== NUMA1, Nuclear mitotic apparatus protein 1, Gallus gallus ==

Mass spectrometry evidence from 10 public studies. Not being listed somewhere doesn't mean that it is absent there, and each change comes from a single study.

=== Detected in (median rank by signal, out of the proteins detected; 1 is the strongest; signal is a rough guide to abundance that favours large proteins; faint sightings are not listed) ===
bursa of Fabricius (Gallus gallus with Reticuloendotheliosis virus) [#59 of 5600 (1 study)]
midbrain [#440 of 5800 (1 study)]
DT40 cells [#580 of 5100 (2 studies, 450 to 710)]
brain [#2900 of 6300 (1 study)]
liver [#3300 of 5300 (1 study)]
chondrogenic micromass culture [#4100 of 5900 (1 study)]

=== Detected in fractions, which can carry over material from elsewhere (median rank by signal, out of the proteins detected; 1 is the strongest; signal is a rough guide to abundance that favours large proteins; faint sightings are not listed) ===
cultured cells, chromosome scaffold [#14 of 300 (1 study)]
DT40 cells, chromatin [#560 of 4200 (1 study)]

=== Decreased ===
day 6 vs day 1 of chondrogenic culture [chondrogenic micromass cultures from chicken embryonic limb bud chondroprogenitor cells]: 1.7× (n=3)

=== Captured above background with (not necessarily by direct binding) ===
anti-GFP pull-down of PCM1-GFP vs IgG control pull-down, in CEP152 knockout cells [pull-downs of centriolar satellites from sucrose gradient fractions of chicken CEP152 knockout DT40 cells expressing PCM1-GFP]: quantified only in anti-GFP PCM1 (n=3)

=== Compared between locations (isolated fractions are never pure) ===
migrasomes (collagen) vs cell body [Gallus gallus embryo cells]: 1.9× lower (n=3)
migrasomes (trypsin) vs cell body [Gallus gallus embryo cells]: 2× lower (n=2)

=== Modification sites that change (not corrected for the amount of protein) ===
S2114 phosphorylation (A0A1D5P7D0): diapause (cold storage at 16 °C for about a week) vs fresh [chicken embryos (blastoderm)]: 1.3× lower (n=3)
S2114 phosphorylation (A0A1D5P7D0): 4 h incubation at 37.8 °C vs diapause [chicken embryos (blastoderm)]: 1.4× higher (n=3)